Title: Staphylococcus aureus SAOUHSC_00794, Glycolytic operon regulator

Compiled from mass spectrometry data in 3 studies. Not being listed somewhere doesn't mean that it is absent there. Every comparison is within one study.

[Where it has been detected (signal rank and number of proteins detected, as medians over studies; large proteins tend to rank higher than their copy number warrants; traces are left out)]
- cultured cells | no. 770 of 1400 (3 studies, 750 to 1000)

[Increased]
- ciprofloxacin-resistant Staphylococcus aureus (strain NCTC 8325 background) | A549 cell infection environment vs TSB medium | 2.3x (n=3)
- ciprofloxacin-sensitive Staphylococcus aureus (strain NCTC 8325 background) | A549 cell infection environment vs TSB medium | 2.1x (n=3)